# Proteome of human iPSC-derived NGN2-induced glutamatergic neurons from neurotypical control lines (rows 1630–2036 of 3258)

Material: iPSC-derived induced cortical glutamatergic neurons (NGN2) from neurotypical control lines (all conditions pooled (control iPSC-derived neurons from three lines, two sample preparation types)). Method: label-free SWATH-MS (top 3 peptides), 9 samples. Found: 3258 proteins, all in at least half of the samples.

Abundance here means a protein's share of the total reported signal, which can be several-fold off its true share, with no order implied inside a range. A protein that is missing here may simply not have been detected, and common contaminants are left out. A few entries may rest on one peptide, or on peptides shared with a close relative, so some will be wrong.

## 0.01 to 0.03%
• AASS Alpha-aminoadipic semialdehyde synthase, mitochondrial
• ACTR10 Actin-related protein 10
• ADK Adenosine kinase
• ADRM1 Proteasomal ubiquitin receptor ADRM1
• AFAP1 Actin filament-associated protein 1
• ANXA11 Annexin A11
• ATG3 Ubiquitin-like-conjugating enzyme ATG3
• BRK1 Protein BRICK1
• CAD Multifunctional protein CAD
• CALB1 Calbindin
• CAMK2B Calcium/calmodulin-dependent protein kinase type II subunit beta
• CBARP Voltage-dependent calcium channel beta subunit-associated regulatory protein
• CCDC124 Coiled-coil domain-containing protein 124
• CDK6 Cyclin-dependent kinase 6
• CHCHD6 MICOS complex subunit MIC25
• CHERP Calcium homeostasis endoplasmic reticulum protein
• CHMP1A Charged multivesicular body protein 1a
• CNN2 Calponin-2
• COMT Catechol O-methyltransferase
• CORO2B Coronin-2B
• CPD Carboxypeptidase D
• CPOX Oxygen-dependent coproporphyrinogen-III oxidase, mitochondrial
• CPSF3 Cleavage and polyadenylation specificity factor subunit 3
• CRABP2 Cellular retinoic acid-binding protein 2
• CSRP1 Cysteine and glycine-rich protein 1
• CSTF2 Cleavage stimulation factor subunit 2
• CUL4B Cullin-4B
• CUL5 Cullin-5
• CZIB CXXC motif containing zinc binding protein
• DCAF7 DDB1- and CUL4-associated factor 7
• DDX18 ATP-dependent RNA helicase DDX18
• DDX21 Nucleolar RNA helicase 2
• DDX27 Probable ATP-dependent RNA helicase DDX27
• DNAJC6 Auxilin
• DNAJC7 DnaJ homolog subfamily C member 7
• DOCK7 Dedicator of cytokinesis protein 7
• DTYMK Thymidylate kinase
• ECPAS Proteasome adapter and scaffold protein ECM29
• EIF2B4 Translation initiation factor eIF2B subunit delta
• EIF2S3 Eukaryotic translation initiation factor 2 subunit 3
• ELMOD2 ELMO domain-containing protein 2
• ELP3 Elongator complex protein 3
• EMD Emerin
• ENO3 Beta-enolase
• ERC1 ELKS/Rab6-interacting/CAST family member 1
• EXOC5 Exocyst complex component 5
• EXOSC2 Exosome complex component RRP4
• EXOSC4 Exosome complex component RRP41
• EXOSC9 Exosome complex component RRP45
• FBXO2 F-box only protein 2
• FKBP10 Peptidyl-prolyl cis-trans isomerase FKBP10
• FKBP5 Peptidyl-prolyl cis-trans isomerase FKBP5
• FKBP8 Peptidyl-prolyl cis-trans isomerase FKBP8
• FXYD6 FXYD domain-containing ion transport regulator 6
• G3BP1 Ras GTPase-activating protein-binding protein 1
• GAPVD1 GTPase-activating protein and VPS9 domain-containing protein 1
• GAR1 H/ACA ribonucleoprotein complex subunit 1
• GCSH Glycine cleavage system H protein, mitochondrial
• GEMIN5 Gem-associated protein 5
• GFPT1 Glutamine--fructose-6-phosphate aminotransferase [isomerizing] 1
• GGCT Gamma-glutamylcyclotransferase
• GHITM Growth hormone-inducible transmembrane protein
• GLB1 Beta-galactosidase
• GLUL Glutamine synthetase
• GLYR1 Cytokine-like nuclear factor N-PAC
• GMPPB Mannose-1-phosphate guanylyltransferase catalytic subunit beta
• GNL3 Guanine nucleotide-binding protein-like 3
• GPX4 Phospholipid hydroperoxide glutathione peroxidase GPX4
• GSTA4 Glutathione S-transferase A4
• H1-4 Histone H1.4
• H3C15 Histone H3.2
• HARS2 Histidine--tRNA ligase, mitochondrial
• HBS1L HBS1-like protein
• HDHD2 Haloacid dehalogenase-like hydrolase domain-containing protein 2
• HEATR1 HEAT repeat-containing protein 1
• HECTD4 Probable E3 ubiquitin-protein ligase HECTD4
• HEXB Beta-hexosaminidase subunit beta
• HK2 Hexokinase-2
• HM13 Signal peptide peptidase
• HRAS GTPase HRas
• IGF2R Cation-independent mannose-6-phosphate receptor
• ILKAP Integrin-linked kinase-associated serine/threonine phosphatase 2C
• IQGAP1 Ras GTPase-activating-like protein IQGAP1
• IQSEC1 IQ motif and SEC7 domain-containing protein 1
• IVD Isovaleryl-CoA dehydrogenase, mitochondrial
• KBTBD11 Kelch repeat and BTB domain-containing protein 11
• KDM1A Lysine-specific histone demethylase 1A
• KIDINS220 Kinase D-interacting substrate of 220 kDa
• KYAT3 Kynurenine--oxoglutarate transaminase 3
• LAMTOR3 Ragulator complex protein LAMTOR3
• LANCL2 LanC-like protein 2
• LGALS3BP Galectin-3-binding protein
• LIG3 DNA ligase 3
• LIN28B Protein lin-28 homolog B
• LNPK Endoplasmic reticulum junction formation protein lunapark
• LPCAT1 Lysophosphatidylcholine acyltransferase 1
• LUC7L Putative RNA-binding protein Luc7-like 1
• LY6H Lymphocyte antigen 6H
• LZIC Protein LZIC
• MAP7D1 MAP7 domain-containing protein 1
• MCAM Cell surface glycoprotein MUC18
• MCM2 DNA replication licensing factor MCM2
• MCM6 DNA replication licensing factor MCM6
• MCM7 DNA replication licensing factor MCM7
• MMS19 MMS19 nucleotide excision repair protein homolog
• MPDU1 Mannose-P-dolichol utilization defect 1 protein
• MPZL1 Myelin protein zero-like protein 1
• MRPL37 Large ribosomal subunit protein mL37
• MRPS27 Small ribosomal subunit protein mS27
• MSH2 DNA mismatch repair protein Msh2
• MSI2 RNA-binding protein Musashi homolog 2
• MTCH1 Mitochondrial carrier homolog 1
• MTHFD1L Monofunctional C1-tetrahydrofolate synthase, mitochondrial
• MVD Diphosphomevalonate decarboxylase
• NACA4P Putative nascent polypeptide-associated complex subunit alpha-like protein
• NAT10 RNA cytidine acetyltransferase
• NDUFA13 NADH dehydrogenase [ubiquinone] 1 alpha subcomplex subunit 13
• NDUFA6 NADH dehydrogenase [ubiquinone] 1 alpha subcomplex subunit 6
• NDUFB11 NADH dehydrogenase [ubiquinone] 1 beta subcomplex subunit 11, mitochondrial
• NDUFS5 NADH dehydrogenase [ubiquinone] iron-sulfur protein 5
• NDUFS6 NADH dehydrogenase [ubiquinone] iron-sulfur protein 6, mitochondrial
• NECAB2 N-terminal EF-hand calcium-binding protein 2
• NEDD4L E3 ubiquitin-protein ligase NEDD4-like
• NFU1 NFU1 iron-sulfur cluster scaffold homolog, mitochondrial
• NGFR Tumor necrosis factor receptor superfamily member 16
• NHLRC2 NHL repeat-containing protein 2
• NHP2 H/ACA ribonucleoprotein complex subunit 2
• NMT1 Glycylpeptide N-tetradecanoyltransferase 1
• NTPCR Cancer-related nucleoside-triphosphatase
• NUP107 Nuclear pore complex protein Nup107
• NUP155 Nuclear pore complex protein Nup155
• NUP210 Nuclear pore membrane glycoprotein 210
• NUP50 Nuclear pore complex protein Nup50
• NUP62 Nuclear pore glycoprotein p62
• NUP88 Nuclear pore complex protein Nup88
• P3H1 Prolyl 3-hydroxylase 1
• PCNP PEST proteolytic signal-containing nuclear protein
• PDLIM4 PDZ and LIM domain protein 4
• PELP1 Proline-, glutamic acid- and leucine-rich protein 1
• PFDN4 Prefoldin subunit 4
• PICALM Phosphatidylinositol-binding clathrin assembly protein
• PKIA cAMP-dependent protein kinase inhibitor alpha
• PLOD1 Procollagen-lysine,2-oxoglutarate 5-dioxygenase 1
• PLS3 Plastin-3
• PLXNA4 Plexin-A4
• PLXNB2 Plexin-B2
• POLDIP2 Polymerase delta-interacting protein 2
• PPFIA3 Liprin-alpha-3
• PPM1E Protein phosphatase 1E
• PPP2R5B Serine/threonine-protein phosphatase 2A 56 kDa regulatory subunit beta isoform
• PPP3R1 Calcineurin subunit B type 1
• PPT1 Palmitoyl-protein thioesterase 1
• PRCP Lysosomal Pro-X carboxypeptidase
• PRKACB cAMP-dependent protein kinase catalytic subunit beta
• PRKAR1A cAMP-dependent protein kinase type I-alpha regulatory subunit
• PRPF4 U4/U6 small nuclear ribonucleoprotein Prp4
• PTCD3 Small ribosomal subunit protein mS39
• PTGR1 Prostaglandin reductase 1
• PTK7 Inactive tyrosine-protein kinase 7
• PUM1 Pumilio homolog 1
• PUS7 Pseudouridylate synthase 7 homolog
• PWP1 Periodic tryptophan protein 1 homolog
• RAB13 Ras-related protein Rab-13
• RAB35 Ras-related protein Rab-35
• RABEP1 Rab GTPase-binding effector protein 1
• RABGAP1 Rab GTPase-activating protein 1
• RANBP2 E3 SUMO-protein ligase RanBP2
• RBM12B RNA-binding protein 12B
• RCN2 Reticulocalbin-2
• RPL13A Large ribosomal subunit protein uL13
• RPL38 Large ribosomal subunit protein eL38
• RPS27A Ubiquitin-ribosomal protein eS31 fusion protein
• RPS6KA3 Ribosomal protein S6 kinase alpha-3
• RRBP1 Ribosome-binding protein 1
• RRP1B Ribosomal RNA processing protein 1 homolog B
• RRS1 Ribosome biogenesis regulatory protein homolog
• RSL1D1 Ribosomal L1 domain-containing protein 1
• SAR1A Small COPII coat GTPase SAR1A
• SARS2 Serine--tRNA ligase, mitochondrial
• SCAMP3 Secretory carrier-associated membrane protein 3
• SCP2 Sterol carrier protein 2
• SDK1 Protein sidekick-1
• SEC24C Protein transport protein Sec24C
• SELENBP1 Methanethiol oxidase
• SHROOM3 Protein Shroom3
• SLC12A2 Solute carrier family 12 member 2
• SNAP29 Synaptosomal-associated protein 29
• SNCA Alpha-synuclein
• SNRPF Small nuclear ribonucleoprotein F
• SNX4 Sorting nexin-4
• SPIN1 Spindlin-1
• SRGAP3 SLIT-ROBO Rho GTPase-activating protein 3
• SRP72 Signal recognition particle subunit SRP72
• SRPRB Signal recognition particle receptor subunit beta
• STARD3NL STARD3 N-terminal-like protein
• STK39 STE20/SPS1-related proline-alanine-rich protein kinase
• STX1A Syntaxin-1A
• TBL3 Transducin beta-like protein 3
• TFCP2 Alpha-globin transcription factor CP2
• TFRC Transferrin receptor protein 1
• TLN2 Talin-2
• TMEM109 Voltage-gated monoatomic cation channel TMEM109
• TNPO2 Transportin-2
• TNPO3 Transportin-3
• TOMM34 Mitochondrial import receptor subunit TOM34
• TPD52 Tumor protein D52
• TPPP3 Tubulin polymerization-promoting protein family member 3
• TRIP12 E3 ubiquitin-protein ligase TRIP12
• TRMT112 Multifunctional methyltransferase subunit TRM112-like protein
• TTC1 Tetratricopeptide repeat protein 1
• TTLL12 Tubulin--tyrosine ligase-like protein 12
• UBQLN1 Ubiquilin-1
• UBQLN2 Ubiquilin-2
• UBXN7 UBX domain-containing protein 7
• UGDH UDP-glucose 6-dehydrogenase
• USP11 Ubiquitin carboxyl-terminal hydrolase 11
• VRK1 Serine/threonine-protein kinase VRK1
• WDR12 Ribosome biogenesis protein WDR12
• ZC3HAV1L Zinc finger CCCH-type antiviral protein 1-like
• ZCCHC3 Zinc finger CCHC domain-containing protein 3
• ZNF326 DBIRD complex subunit ZNF326
• ZYX Zyxin

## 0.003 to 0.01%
• AAAS Aladin
• ABCD3 ATP-binding cassette sub-family D member 3
• ABCF2 ATP-binding cassette sub-family F member 2
• ACOT9 Acyl-coenzyme A thioesterase 9, mitochondrial
• ADNP Activity-dependent neuroprotector homeobox protein
• ALDH16A1 Aldehyde dehydrogenase family 16 member A1
• ALDH3A2 Aldehyde dehydrogenase family 3 member A2
• APOE Apolipoprotein E
• ARL6IP1 ADP-ribosylation factor-like protein 6-interacting protein 1
• ARMCX3 Armadillo repeat-containing X-linked protein 3
• ATCAY Caytaxin
• ATL2 Atlastin-2
• ATOX1 Copper transport protein ATOX1
• ATP13A1 Endoplasmic reticulum transmembrane helix translocase
• ATP1A2 Sodium/potassium-transporting ATPase subunit alpha-2
• ATP9A Probable phospholipid-transporting ATPase IIA
• BUD31 Protein BUD31 homolog
• C12orf57 Protein C10
• CAMK2A Calcium/calmodulin-dependent protein kinase type II subunit alpha
• CAP2 Adenylyl cyclase-associated protein 2
• CCDC47 PAT complex subunit CCDC47
• CDC34 Ubiquitin-conjugating enzyme E2 R1
• CEND1 Cell cycle exit and neuronal differentiation protein 1
• CFDP1 Craniofacial development protein 1
• CHAMP1 Chromosome alignment-maintaining phosphoprotein 1
• CHTOP Chromatin target of PRMT1 protein
• CLNS1A Methylosome subunit pICln
• CLPP ATP-dependent Clp protease proteolytic subunit, mitochondrial
• CPT2 Carnitine O-palmitoyltransferase 2, mitochondrial
• CRYM Ketimine reductase mu-crystallin
• CSTF1 Cleavage stimulation factor subunit 1
• CSTF3 Cleavage stimulation factor subunit 3
• CTNNBL1 Beta-catenin-like protein 1
• CTNND2 Catenin delta-2
• CUL1 Cullin-1
• CYB5A Cytochrome b5
• CYFIP1 Cytoplasmic FMR1-interacting protein 1
• DAP3 Small ribosomal subunit protein mS29
• DCTN6 Dynactin subunit 6
• DDI2 Protein DDI1 homolog 2
• DERL1 Derlin-1
• DPM1 Dolichol-phosphate mannosyltransferase subunit 1
• DR1 Protein Dr1
• DRG1 Developmentally-regulated GTP-binding protein 1
• EBP 3-beta-hydroxysteroid-Delta(8),Delta(7)-isomerase
• EIF1AX Eukaryotic translation initiation factor 1A, X-chromosomal
• EMC2 ER membrane protein complex subunit 2
• ENSA Alpha-endosulfine
• EPB41L2 Band 4.1-like protein 2
• EPHX1 Epoxide hydrolase 1
• EXOC3 Exocyst complex component 3
• EXOSC8 Exosome complex component RRP43
• FAF1 FAS-associated factor 1
• FAHD1 Oxaloacetate tautomerase FAHD1, mitochondrial
• FARP1 FERM, ARHGEF and pleckstrin domain-containing protein 1
• FERMT2 Fermitin family homolog 2
• FIS1 Mitochondrial fission 1 protein
• FN3K Fructosamine-3-kinase
• GATD3 Glutamine amidotransferase-like class 1 domain-containing protein 3, mitochondrial
• GINS2 DNA replication complex GINS protein PSF2
• GLIPR2 Golgi-associated plant pathogenesis-related protein 1
• GM2A Ganglioside GM2 activator
• GORASP2 Golgi reassembly-stacking protein 2
• GRN Progranulin
• GRPEL1 GrpE protein homolog 1, mitochondrial
• GTF2A2 Transcription initiation factor IIA subunit 2
• HDAC6 Protein deacetylase HDAC6
• HDHD5 Haloacid dehalogenase-like hydrolase domain-containing 5
• HEBP1 Heme-binding protein 1
• HMGA2 High mobility group protein HMGI-C
• HPCAL1 Hippocalcin-like protein 1
• HSP90AB3P Putative heat shock protein HSP 90-beta-3
• HSPA14 Heat shock 70 kDa protein 14
• HSPA2 Heat shock-related 70 kDa protein 2
• HTATSF1 17S U2 SnRNP complex component HTATSF1
• ILK Scaffold protein ILK
• IWS1 Protein IWS1 homolog
• LAMTOR5 Ragulator complex protein LAMTOR5
• LIMA1 LIM domain and actin-binding protein 1
• LIN28A Protein lin-28 homolog A
• LSM7 U6 snRNA-associated Sm-like protein LSm7
• MAD2L1 Mitotic spindle assembly checkpoint protein MAD2A
• MAN2B1 Lysosomal alpha-mannosidase
• MCCC2 Methylcrotonoyl-CoA carboxylase beta chain, mitochondrial
• MCM3 DNA replication licensing factor MCM3
• MDN1 Midasin
• MESD LRP chaperone MESD
• MEST Mesoderm-specific transcript homolog protein
• METAP1 Methionine aminopeptidase 1
• MKI67 Proliferation marker protein Ki-67
• MMAB Corrinoid adenosyltransferase MMAB
• MMUT Methylmalonyl-CoA mutase, mitochondrial
• MRPL13 Large ribosomal subunit protein uL13m
• MRPL19 Large ribosomal subunit protein bL19m
• MTA1 Metastasis-associated protein MTA1
• MTHFD2 Bifunctional methylenetetrahydrofolate dehydrogenase/cyclohydrolase, mitochondrial
• MVK Mevalonate kinase
• NAP1L5 Nucleosome assembly protein 1-like 5
• NCAPD2 Condensin complex subunit 1
• NDUFA2 NADH dehydrogenase [ubiquinone] 1 alpha subcomplex subunit 2
• NDUFA8 NADH dehydrogenase [ubiquinone] 1 alpha subcomplex subunit 8
• NDUFB9 NADH dehydrogenase [ubiquinone] 1 beta subcomplex subunit 9
• NECTIN2 Nectin-2
• NEO1 Neogenin
• NIF3L1 NIF3-like protein 1
• NOP2 28S rRNA (cytosine(4447)-C(5))-methyltransferase
• NUP153 Nuclear pore complex protein Nup153
• NUP188 Nucleoporin NUP188
• NUP43 Nucleoporin Nup43
• NUP85 Nuclear pore complex protein Nup85
• P4HA1 Prolyl 4-hydroxylase subunit alpha-1
• PAPOLA Poly(A) polymerase alpha
• PDCD11 Protein RRP5 homolog
• PDCL3 Phosducin-like protein 3
• PDE12 2',5'-phosphodiesterase 12
• PDK1 [Pyruvate dehydrogenase (acetyl-transferring)] kinase isozyme 1, mitochondrial
• PDLIM5 PDZ and LIM domain protein 5
• PDLIM7 PDZ and LIM domain protein 7
• PDS5B Sister chromatid cohesion protein PDS5 homolog B
• PHF6 PHD finger protein 6
• PIP4K2B Phosphatidylinositol 5-phosphate 4-kinase type-2 beta
• PITPNB Phosphatidylinositol transfer protein beta isoform
• PLIN3 Perilipin-3
• PLRG1 Pleiotropic regulator 1
• POLDIP3 Polymerase delta-interacting protein 3
• POLR1C DNA-directed RNA polymerases I and III subunit RPAC1
• POLR2A DNA-directed RNA polymerase II subunit RPB1
• PPP1CC Serine/threonine-protein phosphatase PP1-gamma catalytic subunit
• PSME2 Proteasome activator complex subunit 2
• PWP2 Periodic tryptophan protein 2 homolog
• RAB34 Ras-related protein Rab-34
• RAB3GAP2 Rab3 GTPase-activating protein non-catalytic subunit
• RABGGTA Geranylgeranyl transferase type-2 subunit alpha
• RAD23A UV excision repair protein RAD23 homolog A
• RBM10 RNA-binding protein 10
• RFC3 Replication factor C subunit 3
• RFC5 Replication factor C subunit 5
• RMDN3 Regulator of microtubule dynamics protein 3
• RPL36AL Ribosomal protein eL42-like
• RPL37A Large ribosomal subunit protein eL43
• RRP12 RRP12-like protein
• S100A6 Protein S100-A6
• SACS Sacsin
• SART1 U4/U6.U5 tri-snRNP-associated protein 1
• SCD Stearoyl-CoA desaturase
• SEC23IP SEC23-interacting protein
• SH3GLB2 Endophilin-B2
• SLC16A1 Monocarboxylate transporter 1
• SLC1A4 Neutral amino acid transporter A
• SLC2A1 Solute carrier family 2, facilitated glucose transporter member 1
• SLTM SAFB-like transcription modulator
• SMCHD1 Structural maintenance of chromosomes flexible hinge domain-containing protein 1
• SNAP91 Clathrin coat assembly protein AP180
• SRP19 Signal recognition particle 19 kDa protein
• STK26 Serine/threonine-protein kinase 26
• STRN Striatin
• SUMO2 Small ubiquitin-related modifier 2
• SVIP Small VCP/p97-interacting protein
• SYNGR1 Synaptogyrin-1
• SYNJ1 Synaptojanin-1
• TAGLN Transgelin
• THOP1 Thimet oligopeptidase
• TM7SF2 Delta(14)-sterol reductase TM7SF2
• TMEM65 Transmembrane protein 65
• TOR1AIP1 Torsin-1A-interacting protein 1
• TPPP Tubulin polymerization-promoting protein
• TSR1 Pre-rRNA-processing protein TSR1 homolog
• TUBAL3 Tubulin alpha chain-like 3
• TXLNA Alpha-taxilin
• UQCRB Cytochrome b-c1 complex subunit 7
• UROD Uroporphyrinogen decarboxylase
• USP24 Ubiquitin carboxyl-terminal hydrolase 24
• USP39 Ubiquitin carboxyl-terminal hydrolase 39
• USP47 Ubiquitin carboxyl-terminal hydrolase 47
• UTP18 U3 small nucleolar RNA-associated protein 18 homolog
• WDFY1 WD repeat and FYVE domain-containing protein 1
• WDR37 WD repeat-containing protein 37
• WDR7 WD repeat-containing protein 7
• WDR82 WD repeat-containing protein 82
• XRCC1 DNA repair protein XRCC1
• YLPM1 YLP motif-containing protein 1
• ZC2HC1A Zinc finger C2HC domain-containing protein 1A
• ZC3H11A Zinc finger CCCH domain-containing protein 11A
• ZFR Zinc finger RNA-binding protein
• ZNF638 Zinc finger protein 638